gba-4 Putative glucosylceramidase 4, Caenorhabditis elegans

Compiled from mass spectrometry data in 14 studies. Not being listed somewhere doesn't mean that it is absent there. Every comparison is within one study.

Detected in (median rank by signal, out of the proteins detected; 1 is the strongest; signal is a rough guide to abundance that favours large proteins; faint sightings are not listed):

intestine	no. 1000 of 2100 (1 study)
young adult	no. 1800 of 5200 (2 studies, 830 to 2800)
whole body	no. 2200 of 5100 (5 studies, 1400 to 2500)
whole animal	no. 2600 of 5000 (3 studies, 2600 to 3100)
whole organism	no. 2900 of 4800 (2 studies, 2700 to 3100)
L4 larva	no. 3400 of 6000 (1 study)

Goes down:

whole adult Caenorhabditis elegans worms fed E. coli HT115; ncl-1 RNAi vs control RNAi at adult day 2: 1.6× (n=5)
whole adult Caenorhabditis elegans worms fed E. coli HT115; adult day 12 vs adult day 2, both control RNAi: 5.2× (n=5)
1-day-old adult Caenorhabditis elegans wild-type worms; cisplatin (300 ug/ml, 6 h) vs untreated: 1.3× (n=4)
1-day-old adult Caenorhabditis elegans sek-1 mutant worms; cisplatin (300 ug/ml, 6 h) vs untreated, in sek-1 mutants: 1.8× (n=4)

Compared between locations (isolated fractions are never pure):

Caenorhabditis elegans; gonad vs intestine, single-worm tissue: quantified only in intestine, 1 worm (n=6)